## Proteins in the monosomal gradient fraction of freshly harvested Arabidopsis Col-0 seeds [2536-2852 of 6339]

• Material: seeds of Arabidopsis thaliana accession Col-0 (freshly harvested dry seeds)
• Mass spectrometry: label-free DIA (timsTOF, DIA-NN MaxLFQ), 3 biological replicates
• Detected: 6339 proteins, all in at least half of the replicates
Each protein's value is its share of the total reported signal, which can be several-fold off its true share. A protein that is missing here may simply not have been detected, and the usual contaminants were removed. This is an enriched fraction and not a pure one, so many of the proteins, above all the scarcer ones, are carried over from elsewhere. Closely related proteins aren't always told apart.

| Gene name | Name | Abundance (ppm) | Detected in |
| --- | --- | --- | --- |
| RPS9M | Small ribosomal subunit protein uS9m | 21 | 3/3 |
| At4g10100 | Molybdopterin synthase sulfur carrier subunit | 21 | 3/3 |
| DEK1 | DEK domain-containing chromatin-associated protein 1 | 21 | 3/3 |
| EFTS | Elongation factor Ts, mitochondrial | 21 | 3/3 |
| At2g43590 | Endochitinase At2g43590 | 21 | 3/3 |
| PAH1 | Phosphatidate phosphatase PAH1 | 21 | 3/3 |
| At1g63420 | Glycosyltransferase | 21 | 3/3 |
| PLR3 | Probable pinoresinol-lariciresinol reductase 3 | 21 | 3/3 |
| PDIL5-3 | Protein disulfide-isomerase 5-3 | 21 | 3/3 |
| ACBP4 | Acyl-CoA-binding domain-containing protein 4 | 21 | 3/3 |
| At3g62580 | Late embryogenesis abundant protein (LEA) family protein | 21 | 3/3 |
| DRT102 | DNA damage-repair/toleration protein DRT102 | 21 | 3/3 |
| AKR4C9 | NADPH-dependent aldo-keto reductase, chloroplastic | 21 | 3/3 |
| KIN11 | SNF1-related protein kinase catalytic subunit alpha KIN11 | 21 | 3/3 |
| SYP51 | Syntaxin-51 | 21 | 3/3 |
| At4g10480 | Nascent polypeptide-associated complex subunit alpha-like protein 4 | 21 | 3/3 |
| NAC052 | NAC domain containing protein 52 | 21 | 3/3 |
| BSL2 | Serine/threonine-protein phosphatase BSL2 | 21 | 3/3 |
| TOM2AH1 | Tetraspanin-20 | 21 | 2/3 |
| KJC1 | ADP-glucose pyrophosphorylase family protein | 21 | 3/3 |
| At1g55090 | Glutamine-dependent NAD(+) synthetase | 21 | 3/3 |
| JKD/IDD4/IDD6/… | Zinc finger protein JACKDAW | 21 | 2/3 |
| F22D16.19 | F22D16.19 protein | 21 | 3/3 |
| SDH6 | Succinate dehydrogenase subunit 6, mitochondrial | 21 | 3/3 |
| PXG3 | Probable peroxygenase 3 | 21 | 3/3 |
| At1g03120 | Late embryogenesis abundant protein 3 | 21 | 3/3 |
| ARL8C | ADP-ribosylation factor-like protein 8c | 21 | 3/3 |
| GPX2 | Probable glutathione peroxidase 2 | 21 | 3/3 |
| At1g45150 | Alpha-1,6-mannosyl-glycoprotein 2-beta-N-acetylglucosaminyltransferase | 21 | 3/3 |
| MES16 | pFDCC methylesterase MES16 | 21 | 3/3 |
| PER3 | Peroxidase 3 | 21 | 3/3 |
| RNS2 | Ribonuclease 2 | 21 | 3/3 |
| NAT3 | Nucleobase-ascorbate transporter 3 | 21 | 3/3 |
| HSP21 | Heat shock protein 21, chloroplastic | 21 | 3/3 |
| CYP89A5 | Cytochrome P450, family 89, subfamily A, polypeptide 5 | 21 | 3/3 |
| AOR | NADPH-dependent alkenal/one oxidoreductase, chloroplastic | 21 | 3/3 |
| PPD6 | PsbP domain-containing protein 6, chloroplastic | 21 | 3/3 |
| OFUT31 | O-fucosyltransferase 31 | 21 | 3/3 |
| ARID3 | AT-rich interactive domain-containing protein 3 | 21 | 3/3 |
| UREG | Urease accessory protein G | 21 | 3/3 |
| At4g14600 | Bet1-like protein At4g14600 | 21 | 3/3 |
| FATA | Oleoyl-acyl carrier protein thioesterase 1, chloroplastic | 21 | 3/3 |
| P4H5 | Prolyl 4-hydroxylase 5 | 21 | 3/3 |
| ACX4 | Acyl-coenzyme A oxidase 4, peroxisomal | 21 | 3/3 |
| FLA15 | Fasciclin-like arabinogalactan protein 15 | 21 | 3/3 |
| At4g12680 | Expressed protein | 21 | 3/3 |
| At5g64430 | At5g64430 | 21 | 3/3 |
| At1g74300 | Alpha/beta-Hydrolases superfamily protein | 21 | 3/3 |
| SETH5 | Transducin family protein / WD-40 repeat family protein | 21 | 3/3 |
| LON2 | Lon protease homolog 2, peroxisomal | 21 | 3/3 |
| SPMS | Spermine synthase | 21 | 3/3 |
| GAT1 | Thioredoxin M3, chloroplastic | 21 | 3/3 |
| MBF1C | Multiprotein-bridging factor 1c | 21 | 3/3 |
| TWD40-1 | Transducin/WD40 repeat-like superfamily protein | 21 | 3/3 |
| At4g02530 | Thylakoid lumenal 16.5 kDa protein, chloroplastic | 21 | 3/3 |
| SNF4 | Sucrose nonfermenting 4-like protein | 21 | 3/3 |
| At1g75420 | Glycosyltransferase | 21 | 3/3 |
| SEC5A | Exocyst complex component SEC5A | 21 | 3/3 |
| At3g54440 | beta-galactosidase | 21 | 3/3 |
| P4H9 | Probable prolyl 4-hydroxylase 9 | 21 | 3/3 |
| PMD2 | Peroxisomal and mitochondrial division factor 2 | 21 | 3/3 |
| ILR1 | IAA-amino acid hydrolase ILR1 | 21 | 3/3 |
| PTC52 | Protochlorophyllide-dependent translocon component 52, chloroplastic | 21 | 3/3 |
| CALS9 | Callose synthase 9 | 21 | 3/3 |
| At3g05500 | REF/SRPP-like protein At3g05500 | 21 | 3/3 |
| DRG1 | Developmentally-regulated G-protein 1 | 21 | 3/3 |
| HRD3A | ERAD-associated E3 ubiquitin-protein ligase component HRD3A | 21 | 3/3 |
| DTX24 | Protein DETOXIFICATION 24 | 21 | 3/3 |
| RPS19 | Small ribosomal subunit protein uS19m | 21 | 3/3 |
| At2g44730 | Alcohol dehydrogenase transcription factor Myb/SANT-like family protein | 21 | 3/3 |
| At3g57050 | Cystathionine beta-lyase, chloroplastic | 21 | 3/3 |
| GLDH | L-galactono-1,4-lactone dehydrogenase, mitochondrial | 21 | 3/3 |
| EXPA6 | Expansin-A6 | 21 | 3/3 |
| CYP19-3 | Peptidyl-prolyl cis-trans isomerase CYP19-3 | 21 | 3/3 |
| RABA1B | Ras-related protein RABA1b | 21 | 3/3 |
| At1g19525 | Pentatricopeptide repeat-containing protein At1g19525 | 21 | 3/3 |
| At2g43945 | Cysteine sulfinate desulfinase/cysteine desulfurase and related enzymes | 21 | 3/3 |
| ABR | AT3g02480/F16B3_11 | 21 | 3/3 |
| MKK2 | Mitogen-activated protein kinase kinase 2 | 21 | 3/3 |
| UGT87A2 | UDP-glycosyltransferase 87A2 | 21 | 3/3 |
| AHG1 | Probable protein phosphatase 2C 75 | 20 | 3/3 |
| At1g33590 | Leucine-rich repeat (LRR) family protein | 20 | 3/3 |
| HXK1 | Hexokinase-1 | 20 | 3/3 |
| ERDJ2A | DnaJ protein ERDJ2A | 20 | 3/3 |
| At2g47850 | Zinc finger CCCH domain-containing protein 32 | 20 | 3/3 |
| TUBB9 | Tubulin beta-9 chain | 20 | 3/3 |
| At1g74010 | strictosidine synthase | 20 | 3/3 |
| At1g68070 | RING-type E3 ubiquitin transferase | 20 | 3/3 |
| CYP71A22 | Cytochrome P450 71A22 | 20 | 3/3 |
| SHM2 | Serine hydroxymethyltransferase 2, mitochondrial | 20 | 3/3 |
| UPF1 | Regulator of nonsense transcripts 1 homolog | 20 | 3/3 |
| At1g22200 | Endoplasmic reticulum vesicle transporter protein | 20 | 3/3 |
| BGAL10 | Beta-galactosidase 10 | 20 | 3/3 |
| PRS1/PRS2 | Ribose-phosphate pyrophosphokinase 1, chloroplastic | 20 | 3/3 |
| ENODL17 | Early nodulin-like protein 17 | 20 | 3/3 |
| At4g31480 | Coatomer subunit beta-1 | 20 | 3/3 |
| At4g38040 | Exostosin family protein | 20 | 3/3 |
| At3g08680 | Probable inactive receptor kinase At3g08680 | 20 | 3/3 |
| CYP71B7/CYP71B28 | Cytochrome P450 71B7 | 20 | 3/3 |
| At1g48930 | Endoglucanase 5 | 20 | 3/3 |
| PME1 | Pectinesterase 1 | 20 | 3/3 |
| At2g16595 | Translocon-associated protein subunit alpha | 20 | 3/3 |
| DHS2 | Phospho-2-dehydro-3-deoxyheptonate aldolase 2, chloroplastic | 20 | 3/3 |
| At3g52570 | AT3g52570/F22O6_50 | 20 | 3/3 |
| PAPP5 | Serine/threonine-protein phosphatase 5 | 20 | 3/3 |
| ZTP29 | Zinc transporter ZTP29 | 20 | 3/3 |
| AARE | Acylamino-acid-releasing enzyme | 20 | 3/3 |
| YUP8H12.12 | At1g05270 | 20 | 3/3 |
| At1g10310 | NADPH-dependent pterin aldehyde reductase | 20 | 3/3 |
| AP17 | AP-2 complex subunit sigma | 20 | 3/3 |
| ATHA2-1 | F17A17.37 protein | 20 | 3/3 |
| SEC24C | Protein transport protein SEC24 C | 20 | 3/3 |
| AAP1 | Amino acid permease 1 | 20 | 3/3 |
| FUM1 | Fumarate hydratase 1, mitochondrial | 20 | 3/3 |
| PAS1 | Peptidyl-prolyl cis-trans isomerase PASTICCINO1 | 20 | 3/3 |
| At2g45320 | Polyphosphatidylinositol phosphatase | 20 | 3/3 |
| MCTP5 | Multiple C2 domain and transmembrane region protein 5 | 20 | 2/3 |
| At5g19130 | GPI transamidase component family protein / Gaa1-like family protein | 20 | 3/3 |
| BXL3 | Beta-D-xylosidase 3 | 20 | 3/3 |
| AGD5 | ADP-ribosylation factor GTPase-activating protein AGD5 | 20 | 3/3 |
| At4g28300 | Formin-like protein (DUF1421) | 20 | 3/3 |
| CYP37 | Peptidyl-prolyl cis-trans isomerase CYP37, chloroplastic | 20 | 3/3 |
| NPF8.1 | Protein NRT1/ PTR FAMILY 8.1 | 20 | 3/3 |
| psbA | Photosystem II protein D1 | 20 | 3/3 |
| ERD14 | Dehydrin ERD14 | 20 | 3/3 |
| PUMP2 | Mitochondrial uncoupling protein 2 | 20 | 3/3 |
| FSD2 | Superoxide dismutase [Fe] 2, chloroplastic | 20 | 3/3 |
| At2g25910 | 3'-5' exonuclease domain-containing protein / K homology domain-containing protein / KH domain-containing protein | 20 | 3/3 |
| SKD1 | Protein SUPPRESSOR OF K(+) TRANSPORT GROWTH DEFECT 1 | 20 | 3/3 |
| GPT | UDP-N-acetylglucosamine--dolichyl-phosphate N-acetylglucosaminephosphotransferase | 20 | 3/3 |
| CPK3 | Calcium-dependent protein kinase 3 | 20 | 3/3 |
| SCPL51 | Serine carboxypeptidase-like 51 | 20 | 3/3 |
| VAMP724 | Vesicle-associated membrane protein 724 | 20 | 3/3 |
| UGT78D1 | Flavonol-3-O-rhamnosyltransferase | 20 | 3/3 |
| RFC3 | Replication factor C subunit 3 | 20 | 3/3 |
| At1g11905 | Endoplasmic reticulum transmembrane protein | 20 | 3/3 |
| At2g19160 | At2g19160 | 20 | 3/3 |
| FHY | Bifunctional riboflavin kinase/FMN phosphatase | 20 | 3/3 |
| RFNR1 | Ferredoxin--NADP reductase, root isozyme 1, chloroplastic | 20 | 3/3 |
| At3g18860 | AT3g18860/MCB22_3 | 20 | 3/3 |
| CPN60B2 | Chaperonin 60 subunit beta 2, chloroplastic | 20 | 3/3 |
| At5g03660 | AT5g03660/F17C15_80 | 20 | 3/3 |
| BFRUCT3 | Acid beta-fructofuranosidase 3, vacuolar | 20 | 3/3 |
| COG4 | Conserved oligomeric Golgi complex subunit 4 | 20 | 3/3 |
| At1g62305 | At1g62305 | 20 | 3/3 |
| UGT89B1 | Flavonol 3-O-glucosyltransferase UGT89B1 | 20 | 3/3 |
| SBT1.3 | Subtilisin-like protease SBT1.3 | 20 | 3/3 |
| At1g65900 | At1g65900/F12P19_7 | 20 | 3/3 |
| MOS14 | Transportin MOS14 | 20 | 3/3 |
| SLP1 | SPFH/Band 7/PHB domain-containing membrane-associated protein family | 19 | 3/3 |
| CIA1 | Protein CIA1 | 19 | 3/3 |
| FTSZ2-1 | Cell division protein FtsZ homolog 2-1, chloroplastic | 19 | 3/3 |
| TOL2 | TOM1-like protein 2 | 19 | 3/3 |
| At5g11730 | At5g11730 | 19 | 3/3 |
| NSN1 | Guanine nucleotide-binding protein-like NSN1 | 19 | 3/3 |
| At3g05810 | IGR motif protein | 19 | 3/3 |
| NUP155 | Nuclear pore complex protein NUP155 | 19 | 3/3 |
| RABA2A | Ras-related protein RABA2a | 19 | 3/3 |
| At1g64880 | At1g64880 | 19 | 3/3 |
| LCKB2 | Sphingoid long-chain bases kinase 2, mitochondrial | 19 | 3/3 |
| At3g07850 | Exopolygalacturonase clone GBGA483 | 19 | 3/3 |
| MRH10.6 | Gb|AAD20086.1 | 19 | 3/3 |
| SWEETIE | Protein SWEETIE | 19 | 3/3 |
| CPA | N-carbamoylputrescine amidase | 19 | 3/3 |
| EXO84B | Exocyst complex component EXO84B | 19 | 3/3 |
| At1g30700 | Berberine bridge enzyme-like 8 | 19 | 3/3 |
| UBP12 | Ubiquitin C-terminal hydrolase 12 | 19 | 3/3 |
| At4g32920 | Glycine-rich protein | 19 | 3/3 |
| At2g44525 | NADH dehydrogenase [ubiquinone] 1 alpha subcomplex assembly factor 3 | 19 | 3/3 |
| FATA2 | Oleoyl-acyl carrier protein thioesterase 2, chloroplastic | 19 | 3/3 |
| FAX2 | Protein FATTY ACID EXPORT 2, chloroplastic | 19 | 3/3 |
| ARD3 | Acireductone dioxygenase 3 | 19 | 3/3 |
| At1g33680 | KH domain-containing protein | 19 | 3/3 |
| SYP32 | Syntaxin-32 | 19 | 3/3 |
| At2g45300 | 3-phosphoshikimate 1-carboxyvinyltransferase, chloroplastic | 19 | 3/3 |
| AAE7 | Acetate/butyrate--CoA ligase AAE7, peroxisomal | 19 | 3/3 |
| At1g31850 | Probable methyltransferase PMT20 | 19 | 3/3 |
| At5g14910 | AT5g14910/F2G14_30 | 19 | 3/3 |
| At1g16080 | Nuclear protein | 19 | 3/3 |
| CCX3 | Cation/calcium exchanger 3 | 19 | 3/3 |
| ABI5 | Protein ABSCISIC ACID-INSENSITIVE 5 | 19 | 3/3 |
| At3g52640/At3g52650 | Nicastrin | 19 | 3/3 |
| 4CLL7 | 4-coumarate--CoA ligase-like 7 | 19 | 3/3 |
| At2g33840 | Tyrosine--tRNA ligase 1, cytoplasmic | 19 | 3/3 |
| GLY1 | Glycerol-3-phosphate dehydrogenase [NAD(+)] 2, chloroplastic | 19 | 3/3 |
| COG3 | Conserved oligomeric Golgi complex subunit 3 | 19 | 3/3 |
| At5g54000 | 2-oxoglutarate (2OG) and Fe(II)-dependent oxygenase superfamily protein | 19 | 3/3 |
| MSR1 | Protein MANNAN SYNTHESIS-RELATED 1 | 19 | 3/3 |
| GET3D | ATPase GET3D, chloroplastic | 19 | 3/3 |
| PP2A3 | Serine/threonine-protein phosphatase PP2A-3 catalytic subunit | 19 | 3/3 |
| PH1 | Pleckstrin homology domain-containing protein 1 | 19 | 3/3 |
| SAC7 | Phosphoinositide phosphatase SAC7 | 19 | 3/3 |
| PMDH2 | Malate dehydrogenase 2, peroxisomal | 19 | 3/3 |
| RABG3A | Ras-related protein RABG3a | 19 | 3/3 |
| CLPR2 | ATP-dependent Clp protease proteolytic subunit-related protein 2, chloroplastic | 19 | 3/3 |
| PAT1 | Anthranilate phosphoribosyltransferase, chloroplastic | 19 | 3/3 |
| At2g43180 | Phosphoenolpyruvate carboxylase family protein | 19 | 3/3 |
| NUDT15 | Nudix hydrolase 15, mitochondrial | 19 | 3/3 |
| UGT71B8 | UDP-glycosyltransferase 71B8 | 19 | 3/3 |
| ILP1 | F20D23.9 protein | 19 | 3/3 |
| TPS11 | Probable alpha,alpha-trehalose-phosphate synthase [UDP-forming] 11 | 19 | 3/3 |
| SCPL50 | Serine carboxypeptidase-like 50 | 19 | 3/3 |
| F18L15.150 |  | 19 | 3/3 |
| HSP90-6 | Heat shock protein 90-6, mitochondrial | 19 | 3/3 |
| RABC2A | Ras-related protein RABC2a | 19 | 3/3 |
| STY8 | Serine/threonine-protein kinase STY8 | 19 | 3/3 |
| WAV2 | Alpha/beta hydrolase domain-containing protein WAV2 | 19 | 3/3 |
| UGT84A3 | UDP-glycosyltransferase 84A3 | 19 | 3/3 |
| At3g23180 | HR-like lesion-inducing protein | 19 | 3/3 |
| At5g52580 | TBC1 domain family member 15 | 19 | 3/3 |
| At4g22000 | At4g22000 | 19 | 3/3 |
| At3g25290 | Cytochrome b561 and DOMON domain-containing protein At3g25290 | 19 | 3/3 |
| CYP71B5 | Cytochrome P450 71B5 | 19 | 3/3 |
| GAUT7 | Probable galacturonosyltransferase 7 | 19 | 3/3 |
| JMJ30 | Lysine-specific demethylase JMJ30 | 19 | 3/3 |
| At4g30600 | AT4g30600/F17I23_60 | 19 | 3/3 |
| CLC-D | Chloride channel protein CLC-d | 19 | 3/3 |
| TTM1 | Inorganic pyrophosphatase TTM1 | 19 | 3/3 |
| At2g23820 | 5'-deoxynucleotidase | 19 | 3/3 |
| PLT6 | Probable polyol transporter 6 | 19 | 3/3 |
| At4g29270 | Acid phosphatase-like protein | 18 | 3/3 |
| At5g18400 | Anamorsin homolog | 18 | 3/3 |
| T19K24.16 | At5g44730 | 18 | 3/3 |
| GC2 | Golgin candidate 2 | 18 | 3/3 |
| At3g12010 | C18orf8 | 18 | 3/3 |
| NDA2 | Internal alternative NAD(P)H-ubiquinone oxidoreductase A2, mitochondrial | 18 | 3/3 |
| At1g44820 | At1g44820 | 18 | 3/3 |
| HISN5A | Imidazoleglycerol-phosphate dehydratase 1, chloroplastic | 18 | 3/3 |
| PDL2 | Pterin-4-alpha-carbinolamine dehydratase 2, mitochondrial | 18 | 3/3 |
| At4g29480 | AT4g29480/F17A13_300 | 18 | 3/3 |
| At1g14210 | Ribonuclease T2 family protein | 18 | 3/3 |
| RZ1C | Glycine-rich RNA-binding protein RZ1C | 18 | 2/3 |
| MSL9 | Mechanosensitive ion channel protein 9 | 18 | 3/3 |
| MRI1.6 | BNR/Asp-box repeat family protein | 18 | 3/3 |
| PXG4 | Probable peroxygenase 4 | 18 | 3/3 |
| IMDH3 | 3-isopropylmalate dehydrogenase 3, chloroplastic | 18 | 3/3 |
| UGT88A1 | UDP-glycosyltransferase 88A1 | 18 | 3/3 |
| ACP5 | Acyl carrier protein 5, chloroplastic | 18 | 3/3 |
| FKBP53 | Peptidyl-prolyl cis-trans isomerase FKBP53 | 18 | 3/3 |
| NPF8.3 | Protein NRT1/ PTR FAMILY 8.3 | 18 | 3/3 |
| TRM112A | Multifunctional methyltransferase subunit TRM112 homolog A | 18 | 3/3 |
| PUX1 | Plant UBX domain-containing protein 1 | 18 | 3/3 |
| TMK3 | Receptor-like kinase TMK3 | 18 | 3/3 |
| GLYR2 | Glyoxylate/succinic semialdehyde reductase 2, chloroplastic | 18 | 3/3 |
| At1g52320 | BZIP protein, putative; 48652-45869 | 18 | 3/3 |
| SRP-54A/SRP-54C | Signal recognition particle subunit SRP54 1 | 18 | 3/3 |
| OFUT16 | O-fucosyltransferase 16 | 18 | 3/3 |
| At1g21080 | DNAJ heat shock N-terminal domain-containing protein | 18 | 3/3 |
| At5g09300 | 2-oxoisovalerate dehydrogenase subunit alpha 2, mitochondrial | 18 | 3/3 |
| At1g26740 | Large ribosomal subunit protein bL32m | 18 | 3/3 |
| MJB21.15 | Maf-like protein | 18 | 3/3 |
| SMT3 | 24-methylenesterol C-methyltransferase 3 | 18 | 2/3 |
| GSTL3 | Glutathione S-transferase L3 | 18 | 3/3 |
| GCS1 | Mannosyl-oligosaccharide glucosidase GCS1 | 18 | 3/3 |
| APX1 | L-ascorbate peroxidase 1, cytosolic | 18 | 3/3 |
| DHAPRD | Glycerol-3-phosphate dehydrogenase [NAD(+)] 1, chloroplastic | 18 | 3/3 |
| TIF3D1 | Eukaryotic translation initiation factor 3 subunit D | 18 | 3/3 |
| DABB1 | Stress-response A/B barrel domain-containing protein DABB1 | 18 | 3/3 |
| OXP1 | 5-oxoprolinase 1 | 18 | 3/3 |
| AP2M | AP-2 complex subunit mu | 18 | 3/3 |
| UCH3 | Ubiquitin carboxyl-terminal hydrolase 3 | 18 | 3/3 |
| QQT2 | GPN-loop GTPase QQT2 | 18 | 3/3 |
| GLYK | D-glycerate 3-kinase, chloroplastic | 18 | 3/3 |
| GSTU4 | Glutathione S-transferase U4 | 18 | 3/3 |
| PSAT2 | Phosphoserine aminotransferase 2, chloroplastic | 18 | 3/3 |
| At2g34970 | Translation initiation factor eIF2B subunit epsilon | 18 | 3/3 |
| RFC5 | Replication factor C subunit 5 | 18 | 3/3 |
| At1g01170 | At1g01170 | 18 | 3/3 |
| MBB18.19 | Translation initiation factor eIF2B subunit delta | 18 | 3/3 |
| T20N10_10 | Ribosomal protein L1p/L10e family | 18 | 3/3 |
| At2g29340 | Tropinone reductase homolog At2g29340 | 18 | 3/3 |
| GPT1 | Glucose-6-phosphate/phosphate translocator 1, chloroplastic | 18 | 3/3 |
| PFD6 | Prefoldin subunit 6 | 18 | 3/3 |
| PAL4 | Phenylalanine ammonia-lyase 4 | 18 | 3/3 |
| GSTU26 | Glutathione S-transferase U26 | 18 | 3/3 |
| OMA1 | Mitochondrial metalloendopeptidase OMA1 | 18 | 3/3 |
| ERDJ3B | DnaJ protein ERDJ3B | 18 | 3/3 |
| At4g18530 | Lysine ketoglutarate reductase trans-splicing-like protein, putative (DUF707) | 18 | 3/3 |
| At2g27730 | Uncharacterized protein At2g27730, mitochondrial | 18 | 3/3 |
| NIT3 | Nitrilase 3 | 18 | 3/3 |
| SEC10b | Exocyst complex component SEC10b | 18 | 2/3 |
| RPAC43 | DNA-directed RNA polymerases I and III subunit RPAC1 | 18 | 3/3 |
| SYP43 | Syntaxin-43 | 18 | 3/3 |
| LTP3 | Non-specific lipid-transfer protein 3 | 18 | 3/3 |
| FNRL | F9L1.8 protein | 18 | 3/3 |
| P4H1 | Prolyl 4-hydroxylase 1 | 18 | 3/3 |
| GAMMA-ADR | AP-1 complex subunit gamma-1 | 18 | 3/3 |
| ELP1 | Elongator complex protein 1 | 18 | 3/3 |
| MLP423 | MLP-like protein 423 | 18 | 3/3 |
| DTX33 | Protein DETOXIFICATION 33 | 18 | 3/3 |
| GAUT4 | Probable galacturonosyltransferase 4 | 18 | 3/3 |
| PPD3 | PsbP domain-containing protein 3, chloroplastic | 18 | 3/3 |
| At2g01630 | Glucan endo-1,3-beta-glucosidase 3 | 18 | 3/3 |
| SYNC3 | Asparagine--tRNA ligase, cytoplasmic 3 | 18 | 3/3 |
| At4g00750 | Probable methyltransferase PMT15 | 18 | 3/3 |
| UTR6 | CMP-sialic acid transporter 3 | 18 | 3/3 |
| DL3551W | HAT transposon superfamily | 17 | 3/3 |
| PSP | Phosphoserine phosphatase, chloroplastic | 17 | 3/3 |
| UGD2 | UDP-glucose 6-dehydrogenase 2 | 17 | 3/3 |
| GPX1 | Phospholipid hydroperoxide glutathione peroxidase 1, chloroplastic | 17 | 3/3 |
| At3g19240 | Dem protein | 17 | 3/3 |
| CLPB3 | Chaperone protein ClpB3, chloroplastic | 17 | 3/3 |
| LKR/SDH | Alpha-aminoadipic semialdehyde synthase | 17 | 3/3 |
| At4g35335 | CMP-sialic acid transporter 4 | 17 | 3/3 |
| PIRL8 | Plant intracellular Ras-group-related LRR protein 8 | 17 | 3/3 |
| MTHFR2 | Methylenetetrahydrofolate reductase (NADH) 2 | 17 | 3/3 |
| At5g42765 | Plasma membrane fusion protein | 17 | 3/3 |
| HRD3B/HRD3A | ERAD-associated E3 ubiquitin-protein ligase component HRD3B | 17 | 3/3 |
| ARC6 | Protein ACCUMULATION AND REPLICATION OF CHLOROPLASTS 6, chloroplastic | 17 | 3/3 |
| IDH2/IDH1 | Isocitrate dehydrogenase [NAD] regulatory subunit 2, mitochondrial | 17 | 3/3 |
| MSR4 | Peptide methionine sulfoxide reductase A4, chloroplastic | 17 | 3/3 |
| LACS7 | Long chain acyl-CoA synthetase 7, peroxisomal | 17 | 3/3 |
| At4g27120 | DDRGK domain-containing protein 1 | 17 | 3/3 |
| RPP2E | Large ribosomal subunit protein P2v | 17 | 3/3 |
| GLCNAC1PUT2/GLCNAC1PUT1 | UDP-N-acetylglucosamine diphosphorylase 2 | 17 | 3/3 |
| MTERF13 | At1g61990/F8K4_18 | 17 | 3/3 |
| At4g30310 | FGGY carbohydrate kinase domain-containing protein | 17 | 3/3 |